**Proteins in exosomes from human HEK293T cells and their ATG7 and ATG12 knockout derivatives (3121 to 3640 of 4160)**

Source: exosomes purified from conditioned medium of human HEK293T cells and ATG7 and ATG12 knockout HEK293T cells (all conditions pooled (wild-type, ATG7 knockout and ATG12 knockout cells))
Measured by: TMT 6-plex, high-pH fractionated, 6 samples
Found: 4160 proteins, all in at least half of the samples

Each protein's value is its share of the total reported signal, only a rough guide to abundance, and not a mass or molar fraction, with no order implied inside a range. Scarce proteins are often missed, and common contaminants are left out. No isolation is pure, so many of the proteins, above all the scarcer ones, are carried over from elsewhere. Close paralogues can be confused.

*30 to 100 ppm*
Gene name	Name
ABCD1	ATP-binding cassette sub-family D member 1
ADAMTS13	A disintegrin and metalloproteinase with thrombospondin motifs 13
AHCYL2	Adenosylhomocysteinase 3
APC	Adenomatous polyposis coli protein
C1orf159	Uncharacterized protein C1orf159
CAVIN1	Caveolae-associated protein 1
CDK17	Cyclin-dependent kinase 17
CHSY3	Chondroitin sulfate synthase 3
CIAO1	Probable cytosolic iron-sulfur protein assembly protein CIAO1
CTTNBP2NL	CTTNBP2 N-terminal-like protein
EPB41L4B	Band 4.1-like protein 4B
ERMP1	Endoplasmic reticulum metallopeptidase 1
ETFA	Electron transfer flavoprotein subunit alpha, mitochondrial
FAHD2A/FAHD2B	Oxaloacetate tautomerase FAHD2A, mitochondrial
FHL3	Four and a half LIM domains protein 3
GLCE	D-glucuronyl C5-epimerase
GLMN	Glomulin
GMDS	GDP-mannose 4,6 dehydratase
GPATCH4	G patch domain-containing protein 4
GPR180	Integral membrane protein GPR180
GTF3C2	General transcription factor 3C polypeptide 2
HDAC2	Histone deacetylase 2
HDGFL2	Hepatoma-derived growth factor-related protein 2
HERC1	Probable E3 ubiquitin-protein ligase HERC1
HYPK	Huntingtin-interacting protein K
IMP4	U3 small nucleolar ribonucleoprotein protein IMP4
KIF2C	Kinesin-like protein KIF2C
LAPTM4A	Lysosomal-associated transmembrane protein 4A
LSM8	U6 snRNA-associated Sm-like protein LSm8
LZIC	Protein LZIC
MAGT1	Dolichyl-diphosphooligosaccharide--protein glycosyltransferase subunit MAGT1
MAN2A1	Alpha-mannosidase 2
MBD3	Methyl-CpG-binding domain protein 3
METTL13	eEF1A lysine and N-terminal methyltransferase
MORF4L2	Mortality factor 4-like protein 2
NDUFB10	NADH dehydrogenase [ubiquinone] 1 beta subcomplex subunit 10
NNT	NAD(P) transhydrogenase, mitochondrial
NPLOC4	Nuclear protein localization protein 4 homolog
NRBP1	Nuclear receptor-binding protein
NUP133	Nuclear pore complex protein Nup133
PCBD1	Pterin-4-alpha-carbinolamine dehydratase
PCTP	Phosphatidylcholine transfer protein
PCYOX1	Prenylcysteine oxidase 1
PPP3CB	Serine/threonine-protein phosphatase 2B catalytic subunit beta isoform
RAD21	Double-strand-break repair protein rad21 homolog
RNF11	RING finger protein 11
RPAP3	RNA polymerase II-associated protein 3
RRP1	Ribosomal RNA processing protein 1 homolog A
SCUBE1	Signal peptide, CUB and EGF-like domain-containing protein 1
SGCE	Epsilon-sarcoglycan
SLC18B1	MFS-type transporter SLC18B1
SLC2A13	Proton myo-inositol cotransporter
SMAP1/SMAP2	Stromal membrane-associated protein 1
SNAP47	Synaptosomal-associated protein 47
SRSF4	Serine/arginine-rich splicing factor 4
STRADA	STE20-related kinase adapter protein alpha
TARDBP	TAR DNA-binding protein 43
TBK1	Serine/threonine-protein kinase TBK1
TIE1	Tyrosine-protein kinase receptor Tie-1
TMC7	Transmembrane channel-like protein 7
TMEM132A	Transmembrane protein 132A
TMX2	Thioredoxin-related transmembrane protein 2
TRAPPC5	Trafficking protein particle complex subunit 5
TRIM25	E3 ubiquitin/ISG15 ligase TRIM25
TTN	Titin
TXLNA	Alpha-taxilin
UBE2D2	Ubiquitin-conjugating enzyme E2 D2
UFC1	Ubiquitin-fold modifier-conjugating enzyme 1
UTP6	U3 small nucleolar RNA-associated protein 6 homolog
VCAM1	Vascular cell adhesion protein 1
WDR37	WD repeat-containing protein 37
WFS1	Wolframin

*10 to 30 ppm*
Gene	Protein name
AAGAB	Alpha- and gamma-adaptin-binding protein p34
AAK1	AP2-associated protein kinase 1
AAMP	Angio-associated migratory cell protein
ABHD17A	Alpha/beta hydrolase domain-containing protein 17A
ABR	Active breakpoint cluster region-related protein
ABTB3	Ankyrin repeat- and BTB/POZ domain-containing protein 3
ACACA	Acetyl-CoA carboxylase 1
ACVR1B	Activin receptor type-1B
ACVR2B	Activin receptor type-2B
ADGRA3	Adhesion G protein-coupled receptor A3
ADO	2-aminoethanethiol dioxygenase
AFG2B	ATPase family gene 2 protein homolog B
AGAP3	Arf-GAP with GTPase, ANK repeat and PH domain-containing protein 3
AGTRAP	Type-1 angiotensin II receptor-associated protein
AKAP1	A-kinase anchor protein 1, mitochondrial
AKAP11	A-kinase anchor protein 11
ALG1	Chitobiosyldiphosphodolichol beta-mannosyltransferase
ALG9	Alpha-1,2-mannosyltransferase ALG9
AMFR	E3 ubiquitin-protein ligase AMFR
AMOTL1	Angiomotin-like protein 1
ANAPC1	Anaphase-promoting complex subunit 1
ANAPC16	Anaphase-promoting complex subunit 16
ANKIB1	Ankyrin repeat and IBR domain-containing protein 1
ANKRD17/ANKHD1	Ankyrin repeat domain-containing protein 17
AP1S2	AP-1 complex subunit sigma-2
AP3S1	AP-3 complex subunit sigma-1
ARAF	Serine/threonine-protein kinase A-Raf
ARF3	ADP-ribosylation factor 3
ARFRP1	ADP-ribosylation factor-related protein 1
ARHGAP18	Rho GTPase-activating protein 18
ARID1A	AT-rich interactive domain-containing protein 1A
ASAP1	Arf-GAP with SH3 domain, ANK repeat and PH domain-containing protein 1
ATE1	Arginyl-tRNA--protein transferase 1
ATM	Serine-protein kinase ATM
ATP5IF1	ATPase inhibitor, mitochondrial
ATP5ME	ATP synthase F(0) complex subunit e, mitochondrial
ATP5MG	ATP synthase F(0) complex subunit g, mitochondrial
BCAR1	Breast cancer anti-estrogen resistance protein 1
BCCIP	BRCA2 and CDKN1A-interacting protein
BDP1	Transcription factor TFIIIB component B'' homolog
BGN	Biglycan
BIRC5	Baculoviral IAP repeat-containing protein 5
BIRC6	Dual E2 ubiquitin-conjugating enzyme/E3 ubiquitin-protein ligase BIRC6
BLVRB	Flavin reductase (NADPH)
BRIX1	Ribosome biogenesis protein BRX1 homolog
BTF3L4	Transcription factor BTF3 homolog 4
BUB1B	Mitotic checkpoint serine/threonine-protein kinase BUB1 beta
CABLES2	CDK5 and ABL1 enzyme substrate 2
CALCB	Calcitonin gene-related peptide 2
CAP2	Adenylyl cyclase-associated protein 2
CASP8AP2	CASP8-associated protein 2
CBL	E3 ubiquitin-protein ligase CBL
CBX5	Chromobox protein homolog 5
CCBE1	Collagen and calcium-binding EGF domain-containing protein 1
CCDC138	Coiled-coil domain-containing protein 138
CCDC28A	Coiled-coil domain-containing protein 28A
CCDC77	Coiled-coil domain-containing protein 77
CCDC85C	Coiled-coil domain-containing protein 85C
CCDC89	Coiled-coil domain-containing protein 89
CDC27	Cell division cycle protein 27 homolog
CDC6	Cell division control protein 6 homolog
CDK11B	Cyclin-dependent kinase 11B
CERS6/CERS5	Ceramide synthase 6
CFAP20	Cilia- and flagella-associated protein 20
CHD1	Chromodomain-helicase-DNA-binding protein 1
CHN1	N-chimaerin
CHST12	Carbohydrate sulfotransferase 12
CKS1B	Cyclin-dependent kinases regulatory subunit 1
CLDN12	Claudin-12
CLPTM1L	Lipid scramblase CLPTM1L
CMTM4	CKLF-like MARVEL transmembrane domain-containing protein 4
CNTNAP1	Contactin-associated protein 1
CNTNAP2	Contactin-associated protein-like 2
COA4	Cytochrome c oxidase assembly factor 4 homolog, mitochondrial
COBL	Protein cordon-bleu
COL1A2	Collagen alpha-2(I) chain
COL3A1	Collagen alpha-1(III) chain
COL4A5	Collagen alpha-5(IV) chain
COLEC10	Collectin-10
COMMD6	COMM domain-containing protein 6
CPT1A	Carnitine O-palmitoyltransferase 1, liver isoform
CRCP	DNA-directed RNA polymerase III subunit RPC9
CRYZ	Quinone oxidoreductase
CSNK1G2	Casein kinase I isoform gamma-2
CTDSPL	CTD small phosphatase-like protein
CTH	Cystathionine gamma-lyase
CTSC	Dipeptidyl peptidase 1
CTSL	Procathepsin L
CWC15	Spliceosome-associated protein CWC15 homolog
CXCR4	C-X-C chemokine receptor type 4
DACH1/DACH2	Dachshund homolog 1
DAXX	Death domain-associated protein 6
DCAF13	DDB1- and CUL4-associated factor 13
DDX56	Probable ATP-dependent RNA helicase DDX56
DEFA3/DEFA1	Neutrophil defensin 3
DEGS1	Sphingolipid delta(4)-desaturase DES1
DENND11	DENN domain-containing protein 11
DIMT1	Dimethyladenosine transferase
DMWD	Dystrophia myotonica WD repeat-containing protein
DNAJC21	DnaJ homolog subfamily C member 21
DNPEP	Aspartyl aminopeptidase
DPH5	Diphthine methyl ester synthase
DPM3	Dolichol-phosphate mannosyltransferase subunit 3
DTX2	Probable E3 ubiquitin-protein ligase DTX2
DVL1/DVL1P1	Segment polarity protein dishevelled homolog DVL-1
ECM1	Extracellular matrix protein 1
EDNRB	Endothelin receptor type B
EFCAB14	EF-hand calcium-binding domain-containing protein 14
EHD2	EH domain-containing protein 2
EI24	Etoposide-induced protein 2.4 homolog
EIF2B2	Translation initiation factor eIF2B subunit beta
EIF3M	Eukaryotic translation initiation factor 3 subunit M
EMC10	ER membrane protein complex subunit 10
ENY2	Transcription and mRNA export factor ENY2
EPHB1	Ephrin type-B receptor 1
EPPK1	Epiplakin
EXOSC3	Exosome complex component RRP40
EXOSC6	Exosome complex component MTR3
EXTL2	Exostosin-like 2
FAM177A1	Protein FAM177A1
FAM193B	Protein FAM193B
FAM20B	Glycosaminoglycan xylosylkinase
FGFBP3	Fibroblast growth factor-binding protein 3
FGFR1OP2	FGFR1 oncogene partner 2
FKBP15	FK506-binding protein 15
FLRT2	Leucine-rich repeat transmembrane protein FLRT2
FLT4	Vascular endothelial growth factor receptor 3
FZD6	Frizzled-6
GBE1	1,4-alpha-glucan-branching enzyme
GET3	ATPase GET3
GGA2	ADP-ribosylation factor-binding protein GGA2
GGPS1	Geranylgeranyl pyrophosphate synthase
GGT7	Glutathione hydrolase 7
GLB1	Beta-galactosidase
GOSR2	Golgi SNAP receptor complex member 2
GPX4	Phospholipid hydroperoxide glutathione peroxidase GPX4
GTF2F2	General transcription factor IIF subunit 2
GTF3C4	General transcription factor 3C polypeptide 4
GTPBP1	GTP-binding protein 1
GTPBP2	GTP-binding protein 2
HECTD3	E3 ubiquitin-protein ligase HECTD3
HECTD4	Probable E3 ubiquitin-protein ligase HECTD4
HEXA	Beta-hexosaminidase subunit alpha
HGH1	Protein HGH1 homolog
HIP1	Huntingtin-interacting protein 1
HMGB2	High mobility group protein B2
HNRNPDL	Heterogeneous nuclear ribonucleoprotein D-like
HNRNPH2	Heterogeneous nuclear ribonucleoprotein H2
HNRNPLL	Heterogeneous nuclear ribonucleoprotein L-like
HOMER2	Homer protein homolog 2
HYCC2	Hyccin 2
ICAM5	Intercellular adhesion molecule 5
IDI1	Isopentenyl-diphosphate Delta-isomerase 1
IGBP1	Immunoglobulin-binding protein 1
IKBKG	NF-kappa-B essential modulator
IL13RA1	Interleukin-13 receptor subunit alpha-1
IL17RA	Interleukin-17 receptor A
ILKAP	Integrin-linked kinase-associated serine/threonine phosphatase 2C
IMP3	U3 small nucleolar ribonucleoprotein protein IMP3
INTS1	Integrator complex subunit 1
INTS7	Integrator complex subunit 7
IRAK1	Interleukin-1 receptor-associated kinase 1
ISY1	Pre-mRNA-splicing factor ISY1 homolog
ITGB2	Integrin beta-2
JPT1	Jupiter microtubule associated homolog 1
KANSL3	KAT8 regulatory NSL complex subunit 3
KATNA1	Katanin p60 ATPase-containing subunit A1
KCTD9	BTB/POZ domain-containing protein KCTD9
KDM2A	Lysine-specific demethylase 2A
KDM5B	Lysine-specific demethylase 5B
KDM6A	Lysine-specific demethylase 6A
KIF21A	Kinesin-like protein KIF21A
KIF5C/KIF5A	Kinesin heavy chain isoform 5C
KIT	Mast/stem cell growth factor receptor Kit
L3HYPDH	Trans-3-hydroxy-L-proline dehydratase
LATS1	Serine/threonine-protein kinase LATS1
LGALS7	Galectin-7
LIFR	Leukemia inhibitory factor receptor
LIMD1	LIM domain-containing protein 1
LMBRD2	G-protein coupled receptor-associated protein LMBRD2
LOXL3	Lysyl oxidase homolog 3
LPAR1	Lysophosphatidic acid receptor 1
LRCH2	Leucine-rich repeat and calponin homology domain-containing protein 2
LRCH4	Leucine-rich repeat and calponin homology domain-containing protein 4
LRIG3	Leucine-rich repeats and immunoglobulin-like domains protein 3
LRP11	Low-density lipoprotein receptor-related protein 11
LRP4	Low-density lipoprotein receptor-related protein 4
LRP5	Low-density lipoprotein receptor-related protein 5
LRP8	Low-density lipoprotein receptor-related protein 8
LRRC8D	Volume-regulated anion channel subunit LRRC8D
LRRFIP1	Leucine-rich repeat flightless-interacting protein 1
LTBP3	Latent-transforming growth factor beta-binding protein 3
MAGEB2	Melanoma-associated antigen B2
MAGED1	Melanoma-associated antigen D1
MAN1A2	Mannosyl-oligosaccharide 1,2-alpha-mannosidase IB
MAN1B1	Endoplasmic reticulum mannosyl-oligosaccharide 1,2-alpha-mannosidase
MAP3K7	Mitogen-activated protein kinase kinase kinase 7
MAP7D3	MAP7 domain-containing protein 3
MAPK3	Mitogen-activated protein kinase 3
MARVELD2	MARVEL domain-containing protein 2
MBLAC2	Acyl-coenzyme A thioesterase MBLAC2
MBOAT7	Membrane-bound acylglycerophosphatidylinositol O-acyltransferase MBOAT7
ME1	NADP-dependent malic enzyme
MEGF10	Multiple epidermal growth factor-like domains protein 10
MEGF8	Multiple epidermal growth factor-like domains protein 8
MFF	Mitochondrial fission factor
MFSD4B	Sodium-dependent glucose transporter 1
MGAT4B	Alpha-1,3-mannosyl-glycoprotein 4-beta-N-acetylglucosaminyltransferase B
MMGT1	ER membrane protein complex subunit 5
MMP2	72 kDa type IV collagenase
MMS19	MMS19 nucleotide excision repair protein homolog
MOSPD2	Motile sperm domain-containing protein 2
MPDU1	Mannose-P-dolichol utilization defect 1 protein
MRPL28	Large ribosomal subunit protein bL28m
MST1	Hepatocyte growth factor-like protein
MT-CO2	Cytochrome c oxidase subunit 2
MYADM	Myeloid-associated differentiation marker
MYCT1	Myc target protein 1
MYG1	MYG1 exonuclease
MYH14	Myosin-14
NBAS	NBAS subunit of NRZ tethering complex
NBPF26	NBPF family member NBPF26
NBR1	Next to BRCA1 gene 1 protein
NCBP1	Nuclear cap-binding protein subunit 1
NCOA5	Nuclear receptor coactivator 5
NDFIP1	NEDD4 family-interacting protein 1
NDUFS3	NADH dehydrogenase [ubiquinone] iron-sulfur protein 3, mitochondrial
NDUFV1	NADH dehydrogenase [ubiquinone] flavoprotein 1, mitochondrial
NEMF	Ribosome quality control complex subunit NEMF
NF1	Neurofibromin
NFX1	Transcriptional repressor NF-X1
NIBAN1	Protein Niban 1
NIF3L1	NIF3-like protein 1
NIT2	Omega-amidase NIT2
NKIRAS2	NF-kappa-B inhibitor-interacting Ras-like protein 2
NMD3	60S ribosomal export protein NMD3
NME7	Nucleoside diphosphate kinase homolog 7
NMNAT1	Nicotinamide/nicotinic acid mononucleotide adenylyltransferase 1
NOC4L	Nucleolar complex protein 4 homolog
NOSIP	Nitric oxide synthase-interacting protein
NPDC1	Neural proliferation differentiation and control protein 1
NRCAM	Neuronal cell adhesion molecule
NRXN3	Neurexin-3-beta
NT5C3A	Cytosolic 5'-nucleotidase 3A
NT5DC1	5'-nucleotidase domain-containing protein 1
NUDT2	Bis(5'-nucleosyl)-tetraphosphatase [asymmetrical]
NUDT9	ADP-ribose pyrophosphatase, mitochondrial
NUP210	Nuclear pore membrane glycoprotein 210
NUP62	Nuclear pore glycoprotein p62
NUS1	Dehydrodolichyl diphosphate synthase complex subunit NUS1
NXN	Nucleoredoxin
OAT	Ornithine aminotransferase, mitochondrial
OBSCN	Obscurin
OCC1	Overexpressed in colon carcinoma 1 protein
ODR4	Protein odr-4 homolog
OLFML3	Olfactomedin-like protein 3
OSBPL11	Oxysterol-binding protein-related protein 11
P4HA2	Prolyl 4-hydroxylase subunit alpha-2
PATJ	InaD-like protein
PAXBP1	PAX3- and PAX7-binding protein 1
PCDH1	Protocadherin-1
PCNP	PEST proteolytic signal-containing nuclear protein
PCYT1A/PCYT1B	Choline-phosphate cytidylyltransferase A
PDCD2L	Programmed cell death protein 2-like
PDCD4	Programmed cell death protein 4
PDCL3	Phosducin-like protein 3
PDHA1	Pyruvate dehydrogenase E1 component subunit alpha, somatic form, mitochondrial
PDXK	Pyridoxal kinase
PDZD8	PDZ domain-containing protein 8
PEX19	Peroxisomal biogenesis factor 19
PHF6	PHD finger protein 6
PI4KB	Phosphatidylinositol 4-kinase beta
PIGS	GPI-anchor transamidase component PIGS
PJA2	E3 ubiquitin-protein ligase Praja-2
PKLR	Pyruvate kinase PKLR
PLEKHA1	Pleckstrin homology domain-containing family A member 1
PLEKHA7	Pleckstrin homology domain-containing family A member 7
PLEKHF1	Pleckstrin homology domain-containing family F member 1
PLVAP	Plasmalemma vesicle-associated protein
POLDIP3	Polymerase delta-interacting protein 3
POLR1A	DNA-directed RNA polymerase I subunit RPA1
POLR1G	DNA-directed RNA polymerase I subunit RPA34
POLR2H	DNA-directed RNA polymerases I, II, and III subunit RPABC3
PPM1F	Protein phosphatase 1F
PPP1R14B	Protein phosphatase 1 regulatory subunit 14B
PPP1R16A	Protein phosphatase 1 regulatory subunit 16A
PPP3CC	Serine/threonine-protein phosphatase 2B catalytic subunit gamma isoform
PRIM1	DNA primase small subunit
PRKAB1/PRKAB2	5'-AMP-activated protein kinase subunit beta-1
PRPF31	U4/U6 small nuclear ribonucleoprotein Prp31
PRPF38A	Pre-mRNA-splicing factor 38A
PSMD5	26S proteasome non-ATPase regulatory subunit 5
PSMF1	Proteasome inhibitor PI31 subunit
PSMG2	Proteasome assembly chaperone 2
PSTPIP2	Proline-serine-threonine phosphatase-interacting protein 2
PTCH1	Protein patched homolog 1
PTPRM	Receptor-type tyrosine-protein phosphatase mu
QPCTL	Glutaminyl-peptide cyclotransferase-like protein
QPRT	Nicotinate-nucleotide pyrophosphorylase [carboxylating]
RABIF	Guanine nucleotide exchange factor MSS4
RABL3	Rab-like protein 3
RAPGEF6/RAPGEF2	Rap guanine nucleotide exchange factor 6
RASGRP2	RAS guanyl-releasing protein 2
RBBP6	E3 ubiquitin-protein ligase RBBP6
RBM12	RNA-binding protein 12
RBM26	RNA-binding protein 26
RBM4B/RBM4	RNA-binding protein 4B
RCC2	Protein RCC2
RDH14	Retinol dehydrogenase 14
RETREG2	Reticulophagy regulator 2
RIF1	Telomere-associated protein RIF1
RIMS4	Regulating synaptic membrane exocytosis protein 4
RMC1	Regulator of MON1-CCZ1 complex
RNF149	E3 ubiquitin-protein ligase RNF149
RNF150	RING finger protein 150
RNF166	E3 ubiquitin-protein ligase RNF166
RPE	Ribulose-phosphate 3-epimerase
RPF1	Ribosome production factor 1
RPP30	Ribonuclease P protein subunit p30
RPRD1A	Regulation of nuclear pre-mRNA domain-containing protein 1A
RSBN1L	Lysine-specific demethylase RSBN1L
RSL24D1	Probable ribosome biogenesis protein RLP24
S100A8	Protein S100-A8
SAMHD1	Deoxynucleoside triphosphate triphosphohydrolase SAMHD1
SAR1A	Small COPII coat GTPase SAR1A
SARM1	NAD(+) hydrolase SARM1
SCD	Stearoyl-CoA desaturase
SCD5	Stearoyl-CoA desaturase 5
SEL1L	Protein sel-1 homolog 1
SELENBP1	Methanethiol oxidase
SELENOF	Selenoprotein F
SELENOI	Ethanolaminephosphotransferase 1
SERF2	Small EDRK-rich factor 2
SERINC1	Serine incorporator 1
SERPINF1	Pigment epithelium-derived factor
SETDB1	Histone-lysine N-methyltransferase SETDB1
SFT2D2	Vesicle transport protein SFT2B
SGPP1	Sphingosine-1-phosphate phosphatase 1
SH3BGRL	Adapter SH3BGRL
SHOC2	Leucine-rich repeat protein SHOC-2
SHPK	Sedoheptulokinase
SIGMAR1	Sigma non-opioid intracellular receptor 1
SIL1	Nucleotide exchange factor SIL1
SIRT2	NAD-dependent protein deacetylase sirtuin-2
SLC16A2	Monocarboxylate transporter 8
SLC1A1	Excitatory amino acid transporter 3
SLC23A2	Solute carrier family 23 member 2
SLC25A1	Tricarboxylate transport protein, mitochondrial
SLC27A2	Long-chain fatty acid transport protein 2
SLC35C2	Solute carrier family 35 member C2
SLC35F2	Solute carrier family 35 member F2
SLC39A7	Zinc transporter SLC39A7
SLC47A1	Multidrug and toxin extrusion protein 1
SLCO4A1	Solute carrier organic anion transporter family member 4A1
SLU7	Pre-mRNA-splicing factor SLU7
SMAD2/SMAD3/SMAD9	Mothers against decapentaplegic homolog 2
SMARCA1	SWI/SNF-related matrix-associated actin-dependent regulator of chromatin subfamily A member 1
SMARCE1	SWI/SNF-related matrix-associated actin-dependent regulator of chromatin subfamily E member 1
SMC6	Structural maintenance of chromosomes protein 6
SMIM29	Small integral membrane protein 29
SNAPIN	SNARE-associated protein Snapin
SORL1	Sortilin-related receptor
SPARC	SPARC
SPICE1	Spindle and centriole-associated protein 1
SPNS1	Protein spinster homolog 1
SPOCK1	Testican-1
SPR	Sepiapterin reductase
SPRY1	Protein sprouty homolog 1
SRR	Serine racemase
ST3GAL1	CMP-N-acetylneuraminate-beta-galactosamide-alpha-2,3-sialyltransferase 1
ST6GAL1	Beta-galactoside alpha-2,6-sialyltransferase 1
STARD3	StAR-related lipid transfer protein 3
STK39	STE20/SPS1-related proline-alanine-rich protein kinase
STRN3	Striatin-3
SUMF2	Inactive C-alpha-formylglycine-generating enzyme 2
SYF2	Pre-mRNA-splicing factor SYF2
SYNJ2BP	Synaptojanin-2-binding protein
SYT3	Synaptotagmin-3
TARBP1	tRNA (guanosine(18)-2'-O)-methyltransferase TARBP1
TASOR	Protein TASOR
TBCC	Tubulin-specific chaperone C
TCEA1/TCEA2	Transcription elongation factor A protein 1
TCF25	Ribosome quality control complex subunit TCF25
TFPI	Tissue factor pathway inhibitor
TGFB1I1	Transforming growth factor beta-1-induced transcript 1 protein
TGFBR2	TGF-beta receptor type-2
TIAM1	Rho guanine nucleotide exchange factor TIAM1
TIMP1	Metalloproteinase inhibitor 1
TK1	Thymidine kinase, cytosolic
TMED3	Transmembrane emp24 domain-containing protein 3
TMEM179B	Transmembrane protein 179B
TMEM184B	Transmembrane protein 184B
TMEM198	Transmembrane protein 198
TMEM79	Transmembrane protein 79
TMEM87B	Transmembrane protein 87B
TMEM9	Proton-transporting V-type ATPase complex assembly regulator TMEM9
TMT1A	Thiol S-methyltransferase TMT1A
TMUB1	Transmembrane and ubiquitin-like domain-containing protein 1
TOMM40	Mitochondrial import receptor subunit TOM40 homolog
TOR3A	Torsin-3A
TRAPPC3	Trafficking protein particle complex subunit 3
TRAPPC8	Trafficking protein particle complex subunit 8
TRPM7	Transient receptor potential cation channel subfamily M member 7
TRRAP	Transformation/transcription domain-associated protein
TSC22D3	TSC22 domain family protein 3
TSNAX	Translin-associated protein X
TTC7A	Tetratricopeptide repeat protein 7A
TTC8	Tetratricopeptide repeat protein 8
TUBB4A	Tubulin beta-4A chain
TXNDC9	Thioredoxin domain-containing protein 9
TXNRD1	Thioredoxin reductase 1, cytoplasmic
TYRO3	Tyrosine-protein kinase receptor TYRO3
UBA52	Ubiquitin-ribosomal protein eL40 fusion protein
UBASH3B	Ubiquitin-associated and SH3 domain-containing protein B
UBE2G2	Ubiquitin-conjugating enzyme E2 G2
UBE2I	SUMO-conjugating enzyme UBC9
UBE2T	Ubiquitin-conjugating enzyme E2 T
UBE2Z	Ubiquitin-conjugating enzyme E2 Z
UBL4A	Ubiquitin-like protein 4A
UBP1	Upstream-binding protein 1
UFSP2	Ufm1-specific protease 2
UMAD1	UBAP1-MVB12-associated (UMA)-domain containing protein 1
UNC13B	Protein unc-13 homolog B
UPF2	Regulator of nonsense transcripts 2
UQCRFS1/UQCRFS1P1	Cytochrome b-c1 complex subunit Rieske, mitochondrial
UQCRQ	Cytochrome b-c1 complex subunit 8
USP24	Ubiquitin carboxyl-terminal hydrolase 24
UTP14A	U3 small nucleolar RNA-associated protein 14 homolog A
VASN	Vasorin
VWA5B1	von Willebrand factor A domain-containing protein 5B1
VWF	von Willebrand factor
WDCP	WD repeat and coiled-coil-containing protein
WNT11	Protein Wnt-11
WNT5B	Protein Wnt-5b
XPC	DNA repair protein complementing XP-C cells
YIF1A	Protein YIF1A
YOD1	Ubiquitin thioesterase OTU1
YRDC	Threonylcarbamoyl-AMP synthase
YTHDC1	YTH domain-containing protein 1
ZC3H18	Zinc finger CCCH domain-containing protein 18
ZCCHC3	Zinc finger CCHC domain-containing protein 3
ZCCHC8	Zinc finger CCHC domain-containing protein 8
ZDHHC14	Palmitoyltransferase ZDHHC14
ZDHHC8	Palmitoyltransferase ZDHHC8
ZFAND2B	AN1-type zinc finger protein 2B
ZFYVE19	Abscission/NoCut checkpoint regulator
ZNF622	Cytoplasmic 60S subunit biogenesis factor ZNF622
ZRANB2	Zinc finger Ran-binding domain-containing protein 2